# Gsta5 (Glutathione S-transferase alpha-5), Rattus norvegicus

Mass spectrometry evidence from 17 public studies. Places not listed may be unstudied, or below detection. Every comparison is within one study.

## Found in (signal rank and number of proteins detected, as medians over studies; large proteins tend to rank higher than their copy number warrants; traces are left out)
- lung [rank 770 of 5100 (1 study)]
- testis [rank 800 of 4200 (2 studies, 390 to 1200)]
- kidney [rank 1600 of 5100 (3 studies, 470 to 5600)]
- liver [rank 1300 of 2800 (11 studies, middle half 1000 to 1900)]
- PC12 cells [rank 1800 of 3600 (1 study)]
- skeletal muscle [rank 2100 of 3400 (1 study)]
- right atrium [rank 3900 of 5700 (1 study)]
- left atrium [rank 3900 of 5600 (1 study)]

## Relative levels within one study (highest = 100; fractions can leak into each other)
- kidney 100, testis 84, lung 40, skeletal muscle 9

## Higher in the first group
- right brain hemisphere of postnatal day 7 Wistar rat pups; hypoxia-ischemia with placebo vs sham surgery: 1.8x (n=12)
- liver of adult male Sprague-Dawley rats fed a standard diet; low-dose disulfiram vs control diet: 8.3x (n=8)
- liver of adult male Sprague-Dawley rats fed a standard diet; high-dose disulfiram vs control diet: 14x (n=8)
- liver microsomal fraction of adult male Wistar rats; morphine (10 mg/kg daily, 10 days) vs saline control: 2.4x (n=3)

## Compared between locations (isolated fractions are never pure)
- Rattus norvegicus; liver vs brain: quantified only in liver (n=8, technical repeats)
- Rattus norvegicus; lung vs kidney: 2.5x lower (n=4)
- Rattus norvegicus; leg muscle vs kidney: 9.7x lower (n=4)
- Rattus norvegicus; testis vs liver, both fresh frozen: 2.3x lower (n=4)